Title: DERPC proline and glycine rich nuclear protein (DERPC), Sus scrofa

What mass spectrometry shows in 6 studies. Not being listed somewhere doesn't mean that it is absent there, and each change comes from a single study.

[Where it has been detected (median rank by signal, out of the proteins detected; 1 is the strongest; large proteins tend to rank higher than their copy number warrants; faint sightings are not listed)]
• liver: #2100 of 5600 (1 study)
• lung: #1600 of 2800 (2 studies, 490 to 2700)
• pancreatic ductal organoids: #3500 of 8300 (1 study)
• pancreas: #3800 of 6500 (2 studies, 3400 to 4100)